# CCDC171 Coiled-coil domain-containing protein 171 in Homo sapiens

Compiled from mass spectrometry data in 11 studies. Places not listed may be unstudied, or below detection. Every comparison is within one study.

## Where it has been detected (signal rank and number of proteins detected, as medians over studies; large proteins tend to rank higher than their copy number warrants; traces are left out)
• pelvis bone marrow | no. 690 of 5500 (1 study)
• vertebra bone marrow | no. 1100 of 5400 (1 study)
• vertebra | no. 1600 of 5700 (1 study)
• skull bone marrow | no. 1500 of 4300 (1 study)
• decidua | no. 1100 of 1900 (1 study)
• skull | no. 2000 of 5100 (1 study)
• Merkel cell carcinoma xenograft tumor (Homo sapiens with Mus musculus) | no. 3200 of 11000 (1 study)
• hCMEC/D3 cells | no. 1900 of 3200 (1 study)
• pelvis | no. 3300 of 5400 (1 study)
• SEM cells | no. 4900 of 8100 (1 study)
• ovarian tumor | no. 4700 of 7300 (1 study)
• T-REx-293 cells | no. 6000 of 8900 (1 study)

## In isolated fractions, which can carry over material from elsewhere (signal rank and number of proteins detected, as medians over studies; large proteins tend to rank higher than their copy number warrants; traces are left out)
• IMR-90 cells, insoluble fraction | no. 190 of 7300 (1 study)
• MCF-12F cells, mitochondria | no. 340 of 2100 (1 study)
• KE-37 cells, centrosomes | no. 510 of 3000 (1 study)
• MDA-MB-231 cells, mitochondria | no. 500 of 2100 (1 study)

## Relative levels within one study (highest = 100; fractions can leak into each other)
• A3 cells 100, MOLT-14 cells 92, BE-13 cells 85, PEER cells 70, down to TALL-104 cells 22
• MCF-12F cells mitochondria 100, MDA-MB-231 cells mitochondria 52, T47D cells mitochondria 26

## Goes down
• proliferative early-passage human IMR90 lung fibroblasts | serum starvation (0.01% FBS, 1 day) vs complete medium | 1.7x (n=3)